# Homo sapiens SLC1A5 (Neutral amino acid transporter B(0)) [Q15758] (entries 1 to 287 of 1149)

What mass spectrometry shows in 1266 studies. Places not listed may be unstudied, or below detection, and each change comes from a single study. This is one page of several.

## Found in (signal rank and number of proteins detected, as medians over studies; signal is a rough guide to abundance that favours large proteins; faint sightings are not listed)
Flp-In T-REx 293 cells | rank 120 of 8300 (1 study)
IMR-90 cells | rank 120 of 7500 (1 study)
COR-L24 cells | rank 130 of 8500 (1 study)
PSN1 cells | rank 140 of 8900 (1 study)
SW480 cells | rank 190 of 6500 (9 studies, middle half 110 to 280)
SW480 and SW620 cells | rank 190 of 3700 (1 study)
N/TERT-1 keratinocytes | rank 300 of 6900 (1 study)
HEK293 Flp-In cells | rank 340 of 8400 (1 study)
QBI-293 cells | rank 320 of 7000 (1 study)
HEK293A cells | rank 250 of 4400 (1 study)
SW620 cells | rank 270 of 5000 (6 studies, 170 to 1100)
SW1463 cells | rank 380 of 8600 (1 study)
T-REx-293 cells | rank 350 of 7100 (2 studies, 290 to 410)
BLM cells | rank 400 of 7700 (1 study)
HMC3 cells | rank 420 of 8100 (2 studies, 390 to 450)
OV231 cells | rank 410 of 7200 (1 study)
olfactory neuroepithelial cells | rank 270 of 2900 (1 study)
RERF-LC-KJ cells | rank 290 of 3300 (1 study)
MKN45 cells | rank 250 of 2400 (1 study)
Huh-7 Lunet cells | rank 270 of 2700 (1 study)
NCI-H660 cells | rank 510 of 9500 (1 study)
AC16 cells | rank 430 of 6500 (2 studies, 270 to 580)
MNT-1 cells | rank 400 of 5800 (2 studies, 400 to 410)
H460 cells | rank 380 of 4800 (2 studies, 230 to 520)
A431 cells | rank 440 of 6200 (4 studies, 270 to 760)
HEK293T cells (Homo sapiens with Human immunodeficiency virus 2) | rank 170 of 820 (1 study)
1BR3-hTERT cells | rank 500 of 7400 (1 study)
A375R cells | rank 440 of 5600 (1 study)
143B cells | rank 410 of 4500 (1 study)
HEK293T cells (Homo sapiens with Human immunodeficiency virus 1) | rank 170 of 800 (1 study)
MEG-01 cells | rank 530 of 7300 (2 studies, 320 to 750)
jejunal enteroids | rank 520 of 6700 (1 study)
Flp-In 293 cells | rank 550 of 7700 (1 study)
fibroblasts | rank 440 of 4700 (5 studies, 300 to 3600)
H4 cells | rank 460 of 5100 (1 study)
Ewing sarcoma cells | rank 550 of 7300 (1 study)
H4 neuroglioma cells | rank 380 of 3500 (1 study)
adipose-derived stem cells | rank 360 of 3100 (1 study)
LS1034 cells | rank 580 of 7900 (1 study)
MCF7 and T47D cells | rank 570 of 7400 (1 study)
K562 cells | rank 510 of 5900 (24 studies, middle half 400 to 850)
Hs 578T cells | rank 510 of 5800 (1 study)
iPSC-derived endothelial cells | rank 560 of 6700 (1 study)
HCT-15 cells | rank 520 of 5900 (2 studies, 430 to 620)
A549-ACE2 cells (Homo sapiens with Severe acute respiratory syndrome-related coronavirus) | rank 520 of 5700 (1 study)
A549 cells (Homo sapiens with Influenza B virus) | rank 500 of 5300 (1 study)
HFE145 cells | rank 340 of 2400 (1 study)
EGI-1 cells | rank 540 of 5800 (1 study)
cultured cancer cells | rank 650 of 8300 (1 study)
bone marrow mesenchymal progenitor cells | rank 420 of 3500 (1 study)
NCI-H23 cells | rank 540 of 5400 (2 studies, 450 to 620)
bone marrow mesenchymal stromal cells | rank 510 of 4800 (2 studies, 300 to 710)
PEO1 cells | rank 580 of 6300 (1 study)
OE19 cells | rank 420 of 3200 (1 study)
hepatic stellate cells | rank 590 of 6400 (1 study)
pancreatic ductal adenocarcinoma cells | rank 280 of 1400 (1 study)
H441 cells | rank 650 of 7600 (3 studies, 600 to 830)
MFM223 and MDA-MB-231 cells | rank 630 of 6900 (1 study)
HMy2.C1R cells | rank 670 of 7700 (1 study)
KMS-34 cells | rank 520 of 4700 (1 study)
SK-MEL-147 cells | rank 690 of 8000 (1 study)
MM.1S cells | rank 580 of 5600 (8 studies, middle half 500 to 2000)
SaOS-2 cells | rank 580 of 5400 (2 studies, 520 to 660)
glioblastoma stem cells | rank 430 of 2900 (2 studies, 200 to 670)
CuFi-5 cells | rank 490 of 3700 (1 study)
CD4+ T cells | rank 720 of 7700 (2 studies, 210 to 1200)
HEL cells | rank 610 of 5500 (1 study)
gastric cancer cell lines | rank 710 of 7500 (1 study)
OPM-2 cells | rank 740 of 8100 (1 study)
KM12SM cells | rank 680 of 6700 (1 study)
bone marrow stromal stem cells | rank 510 of 3700 (1 study)
VM-Cub-1 cells | rank 410 of 2400 (1 study)
SK-MEL-2 cells | rank 680 of 6600 (1 study)
OMM2.3 cells | rank 490 of 3300 (1 study)
HEK293 cells | rank 620 of 5300 (54 studies, middle half 380 to 850)
1411H cells | rank 390 of 2100 (1 study)
SK-MEL-239 cells | rank 600 of 4700 (1 study)
H1944 cells | rank 450 of 2700 (1 study)
Huh7 xenograft tumor (Homo sapiens with Mus musculus) | rank 580 of 4400 (1 study)
C3A cells | rank 530 of 3400 (1 study)
A2780 cells | rank 780 of 7300 (3 studies, 290 to 900)
Patu-T cells | rank 480 of 2800 (1 study)
HT-29 cells | rank 780 of 7100 (6 studies, 310 to 1300)
BJ-5ta cells | rank 750 of 6400 (1 study)
HL-60 cells | rank 680 of 5400 (5 studies, 560 to 1100)
A549 cells | rank 740 of 6200 (30 studies, middle half 530 to 1300)
mesangial cells | rank 780 of 6800 (1 study)
BT12 cells | rank 460 of 2400 (1 study)
MDA-MB-468 cells | rank 720 of 5600 (5 studies, 640 to 1300)
Huh1 cells | rank 750 of 5900 (2 studies, 370 to 1100)
HepG2 cells | rank 750 of 5800 (21 studies, middle half 500 to 970)
occipital artery | rank 640 of 4200 (1 study)
NT2 cells | rank 780 of 6100 (2 studies, 710 to 840)
dermal fibroblasts | rank 730 of 5300 (10 studies, middle half 420 to 980)
SK-HEP-1 cells | rank 600 of 3600 (1 study)
U937 cells | rank 730 of 5400 (6 studies, 200 to 1800)
cytotrophoblast progenitor cells | rank 540 of 2900 (1 study)
temporal artery | rank 650 of 4200 (1 study)
KM12C cells | rank 830 of 6800 (1 study)
LN-18 cells | rank 480 of 2300 (1 study)
A549 cells (Homo sapiens with Simian adenovirus Y25 with Severe acute respiratory syndrome coronavirus 2) | rank 810 of 6400 (1 study)
HFF cells infected with parasites (Toxoplasma gondii with Homo sapiens) | rank 640 of 4000 (1 study)
A375 cells | rank 760 of 5600 (14 studies, middle half 540 to 1300)
DU145 cells | rank 800 of 6200 (2 studies, 580 to 1000)
HGEK-16 gingival keratinocytes (Homo sapiens with Aggregatibacter aphrophilus) | rank 590 of 3300 (1 study)
OVCAR-3 cells | rank 880 of 7300 (3 studies, 800 to 880)
cultured adipocytes | rank 800 of 6000 (1 study)
HT-1080 cells | rank 730 of 5000 (5 studies, 530 to 1200)
MV4-11 cells | rank 820 of 6300 (6 studies, 200 to 1100)
placenta barrier model | rank 860 of 7000 (1 study)
LP-1 cells | rank 930 of 8100 (1 study)
CD8+ CAR-T cells | rank 830 of 6400 (1 study)
CHP-212 cells | rank 450 of 1900 (1 study)
colorectal cancer organoids | rank 820 of 6200 (3 studies, 240 to 940)
SUIT-2.028 cells | rank 430 of 1700 (1 study)
VL-17A cells | rank 820 of 6100 (1 study)
HGEK-16 gingival keratinocytes (Homo sapiens with Aggregatibacter actinomycetemcomitans) | rank 600 of 3300 (1 study)
LPS141 cells | rank 850 of 6600 (1 study)
HAP1 cells | rank 890 of 7000 (12 studies, middle half 550 to 1100)
MelJuSo cells | rank 750 of 5000 (2 studies, 260 to 1300)
H1299 cells | rank 910 of 7300 (3 studies, 870 to 1100)
OV81.2 cells | rank 900 of 7200 (1 study)
cholangiocytes | rank 930 of 7500 (1 study)
MKL-1 cells (Homo sapiens with Merkel cell polyomavirus) | rank 670 of 3900 (1 study)
HEK293T cells | rank 770 of 5100 (48 studies, middle half 540 to 1100)
induced pluripotent stem cells | rank 900 of 7000 (20 studies, middle half 710 to 1200)
SU.86.86 cells | rank 960 of 7900 (1 study)
A549 cells (Homo sapiens with Human adenovirus C serotype 5) | rank 820 of 5600 (1 study)
pluripotent stem cells | rank 830 of 5600 (1 study)
iPSC-derived cardiomyocyte differentiation culture | rank 730 of 4400 (1 study)
RPMI-8226 cells | rank 870 of 6200 (2 studies, 460 to 1300)
ChiPS4 cells | rank 690 of 3900 (1 study)
NCH82 cells | rank 560 of 2600 (1 study)
A549-hACE2 cells (Homo sapiens with Severe acute respiratory syndrome coronavirus 2) | rank 910 of 6700 (1 study)
SW1990 cells | rank 930 of 7000 (1 study)
SK-BR-3 cells | rank 830 of 5600 (3 studies, 390 to 1400)
MCF7 cells | rank 710 of 4000 (37 studies, middle half 500 to 1000)
A549-ACE2 cells (Homo sapiens with Severe acute respiratory syndrome coronavirus 2) | rank 840 of 5700 (3 studies, 610 to 940)
NB4 cells | rank 790 of 4900 (2 studies, 440 to 1100)
A549-ACE2 cells | rank 850 of 5700 (3 studies, 440 to 1000)
TT cells | rank 1000 of 8100 (1 study)
NUGC-4 cells | rank 540 of 2300 (1 study)
A673 cells | rank 870 of 5900 (2 studies, 640 to 1100)
BE(2)-C cells | rank 840 of 5400 (2 studies, 700 to 980)
patient-derived tumoroids | rank 930 of 6600 (1 study)
HEL92.1.7 cells | rank 880 of 5800 (1 study)
KG-1a cells | rank 890 of 6000 (1 study)
DLD-1 cells | rank 710 of 3800 (9 studies, middle half 650 to 910)
3D bone model | rank 670 of 3300 (1 study)
PLB-985 cells | rank 890 of 5900 (1 study)
MCF7-TR cells | rank 420 of 1300 (1 study)
JHOC-5 cells | rank 970 of 6900 (2 studies, 310 to 1600)
UT-7 cells | rank 890 of 5900 (1 study)
BEAS-2B cells | rank 840 of 5100 (2 studies, 730 to 950)
gingival epithelial cells | rank 400 of 1100 (1 study)
glioma stem cells | rank 990 of 7000 (3 studies, 400 to 1800)
PL-21 cells | rank 900 of 5700 (1 study)
Ramos cells | rank 800 of 4500 (5 studies, 480 to 1200)
foreskin fibroblasts | rank 840 of 4900 (2 studies, 620 to 1100)
HSC-6 cells | rank 680 of 3200 (1 study)
KG-1 cells | rank 940 of 6000 (1 study)
choroid plexus organoids | rank 960 of 6300 (1 study)
UMRC-2 cells | rank 590 of 2400 (1 study)
EOL-1 cells | rank 930 of 5900 (1 study)
OCI-AML3 cells | rank 800 of 4300 (3 studies, 480 to 1600)
JSQ-3 cells | rank 700 of 3300 (1 study)
MOLM-13 cells | rank 850 of 4800 (4 studies, 320 to 1300)
OCI-AML2 cells | rank 890 of 5200 (2 studies, 450 to 1300)
urothelial tumor cells | rank 750 of 3700 (1 study)
SNU-387 cells | rank 980 of 6300 (2 studies, 740 to 1200)
HCT116 cells | rank 880 of 5100 (34 studies, middle half 640 to 1100)
colon cancer cells | rank 970 of 6100 (1 study)
lymphoma cell lines | rank 1200 of 9100 (1 study)
KYSE-270 cells | rank 1100 of 8300 (1 study)
bone marrow stromal cells | rank 670 of 2800 (2 studies, 570 to 770)
Huh7 cells | rank 1100 of 7000 (12 studies, middle half 640 to 2200)
T24 cells | rank 960 of 5700 (3 studies, 810 to 1900)
VCaP cells | rank 1000 of 6300 (2 studies, 900 to 1100)
aortic smooth muscle cells | rank 920 of 5300 (1 study)
SUM159PT cells | rank 950 of 5600 (6 studies, 430 to 1300)
brain endothelial cells | rank 1200 of 8500 (1 study)
pancreatic stellate cells | rank 830 of 4200 (1 study)
trophectoderm stem cells | rank 700 of 3000 (1 study)
MDA-MB-231 cells | rank 820 of 4100 (39 studies, middle half 670 to 1100)
SF188 cells | rank 670 of 2800 (1 study)
MCF10A cells | rank 750 of 3400 (11 studies, middle half 700 to 1100)
pancreatic cancer cells | rank 1000 of 6300 (3 studies, 300 to 2700)
embryonic stem cells | rank 1100 of 7100 (6 studies, 280 to 2200)
skeletal muscle myotubes | rank 750 of 3400 (2 studies, 350 to 1200)
A1847 cells | rank 860 of 4400 (1 study)
bone marrow reticulocytes | rank 550 of 1700 (1 study)
HEK293T cells (Homo sapiens with Severe acute respiratory syndrome coronavirus 2) | rank 950 of 5200 (1 study)
CD4+ CAR-T cells | rank 940 of 5100 (1 study)
A549 cells (Homo sapiens with Severe acute respiratory syndrome coronavirus 2) | rank 840 of 4100 (4 studies, 560 to 2500)
LN-229 cells | rank 590 of 2000 (2 studies, 550 to 630)
SW48 cells | rank 770 of 3400 (1 study)
iPSC-derived cardiomyocytes | rank 1000 of 6100 (6 studies, 220 to 2800)
RS4;11 cells | rank 1000 of 5800 (1 study)
A549-hACE2 cells | rank 1100 of 6700 (1 study)
intracellular in epithelial cells (Pseudomonas aeruginosa with Homo sapiens) | rank 880 of 4200 (1 study)
451Lu cells | rank 850 of 4000 (1 study)
HGEK-16 gingival keratinocytes (Homo sapiens with Aggregatibacter aphrophilus with Aggregatibacter actinomycetemcomitans) | rank 780 of 3300 (1 study)
MDA-MB-231-LM2 cells | rank 1000 of 5600 (1 study)
HFF-1 cells | rank 930 of 4700 (4 studies, 730 to 1400)
NCI-H1975 cells | rank 1000 of 5500 (2 studies, 790 to 1200)
A549 cells (Homo sapiens with Influenza A virus) | rank 1100 of 7100 (4 studies, 600 to 1800)
RMG-1 cells | rank 690 of 2500 (1 study)
NCI-H292 cells | rank 620 of 2000 (1 study)
OECM-1 cells | rank 1100 of 6700 (1 study)
keratinocytes | rank 880 of 4100 (6 studies, 440 to 2500)
NCI-H1650 cells | rank 800 of 3300 (1 study)
AML cells | rank 1100 of 5800 (4 studies, 800 to 2600)
AMO-1 cells | rank 870 of 3900 (2 studies, 200 to 1500)
KGN cells | rank 890 of 4100 (3 studies, 620 to 1400)
prostate cancer cells | rank 1200 of 7100 (3 studies, 270 to 1400)
gingival fibroblasts (Homo sapiens with Human alphaherpesvirus 1) | rank 1000 of 5200 (1 study)
SKOV3-IP1 cells | rank 1100 of 6300 (1 study)
cancer-associated fibroblasts | rank 1200 of 6700 (2 studies, 1100 to 1200)
Ishikawa cells | rank 1000 of 5400 (2 studies, 810 to 1300)
OVCAR-8 cells | rank 1100 of 6000 (3 studies, 890 to 1400)
prostate cancer organoids | rank 1200 of 7100 (1 study)
U1 cells (Homo sapiens with Human immunodeficiency virus 1) | rank 1100 of 6400 (1 study)
LX-2 cells | rank 1200 of 7300 (2 studies, 490 to 1900)
SCC61 cells | rank 820 of 3300 (1 study)
bronchial epithelial cells | rank 870 of 3700 (3 studies, 710 to 3600)
U2OS cells | rank 990 of 4800 (20 studies, middle half 720 to 1400)
CaOV3 cells | rank 1000 of 5000 (1 study)
mesenchymal stem cells | rank 990 of 4800 (4 studies, 300 to 1800)
RD cells | rank 1300 of 7700 (2 studies, 890 to 1600)
SeAx cells | rank 850 of 3500 (1 study)
SNU-C5 cells (Homo sapiens with Escherichia coli) | rank 1400 of 9100 (1 study)
MIA PaCa-2 cells | rank 1000 of 5200 (12 studies, middle half 810 to 1700)
bladder cancer cell lines | rank 1000 of 4900 (1 study)
Tig120 fibroblasts | rank 860 of 3500 (1 study)
RT-112 cells | rank 740 of 2600 (1 study)
blood outgrowth endothelial cells | rank 1300 of 8300 (1 study)
MEL202 R625G-DEG cells | rank 1300 of 7900 (1 study)
LS180 cells | rank 1500 of 11000 (1 study)
HFF-1 cells (Homo sapiens with Human betaherpesvirus 5) | rank 1000 of 5100 (1 study)
U251 cells | rank 1100 of 5400 (3 studies, 440 to 1400)
liver sinusoidal endothelial cells | rank 1200 of 6800 (1 study)
BeWo b30 cells | rank 940 of 4000 (1 study)
SK-N-BE(2)-C cells | rank 1000 of 4700 (1 study)
neural stem cells | rank 1400 of 8400 (2 studies, 800 to 1900)
NT2-D1 cells | rank 1000 of 4800 (1 study)
N/TERT keratinocytes | rank 1000 of 4700 (1 study)
hematopoietic stem cells | rank 890 of 3500 (1 study)
HPAC cells | rank 740 of 2400 (3 studies, 660 to 1100)
dermal microvascular endothelial cells | rank 1200 of 6700 (2 studies, 660 to 1800)
SNU-C5 cells | rank 1300 of 8000 (1 study)
KM12 cells | rank 1100 of 5500 (2 studies, 780 to 1500)
coronary artery smooth muscle cells | rank 910 of 3600 (2 studies, 700 to 1100)
LNCaP cells | rank 1200 of 6000 (7 studies, 430 to 1900)
NALM-6 cells | rank 1400 of 8100 (1 study)
H292 cells | rank 620 of 1700 (1 study)
MM6 cells | rank 1200 of 5900 (1 study)
RCC4 cells | rank 1200 of 6300 (1 study)
Mono-Mac-6 cells | rank 1200 of 6000 (1 study)
RPE1 cells | rank 950 of 3800 (4 studies, 550 to 2800)
MDA-MB-415 cells | rank 980 of 4000 (1 study)
HUVEC | rank 1300 of 7500 (4 studies, 1200 to 1600)
Caco-2 cells | rank 1100 of 4900 (6 studies, 450 to 3800)
HUVEC-CS cells | rank 1200 of 5900 (1 study)
NCI-H838 cells | rank 870 of 3100 (1 study)
liver endothelial cells | rank 1400 of 8400 (1 study)
HGEK-16 gingival keratinocytes | rank 860 of 3100 (1 study)
NCI-H929 cells | rank 1400 of 8500 (1 study)
Expi293F cells | rank 920 of 3400 (1 study)
SCC-25 cells | rank 900 of 3300 (1 study)
Calu-3 cells | rank 1400 of 7400 (2 studies, 730 to 2000)
intrahepatic cholangiocarcinoma cell lines | rank 810 of 2700 (1 study)
Caco-2 cells (Homo sapiens with Severe acute respiratory syndrome coronavirus 2) | rank 1100 of 5100 (4 studies, 800 to 2100)
NCM460 cells | rank 590 of 1300 (1 study)
dental pulp stem cells | rank 1100 of 4400 (1 study)
articular chondrocytes | rank 1400 of 7200 (1 study)
HD-MB03 cells | rank 1100 of 4300 (2 studies, 1000 to 1100)
LM2 cells | rank 1400 of 7400 (1 study)
U-87 MG cells | rank 1200 of 5200 (4 studies, 850 to 1400)
Calu-3 cells (Homo sapiens with Severe acute respiratory syndrome coronavirus 2) | rank 1400 of 7400 (4 studies, 760 to 2900)
hepatocyte-like cells | rank 940 of 3300 (1 study)
breast cell lines | rank 800 of 2300 (1 study)
Panc-1 cells | rank 1300 of 5900 (7 studies, 950 to 2000)
synovial fibroblasts | rank 1100 of 4100 (2 studies, 710 to 1400)
brown adipocytes | rank 920 of 3100 (1 study)
RKO cells | rank 1200 of 5200 (9 studies, middle half 1000 to 1600)
SKM-1 cells | rank 1300 of 6000 (1 study)
HFF-1 cells (Homo sapiens with Monkeypox virus) | rank 930 of 3000 (1 study)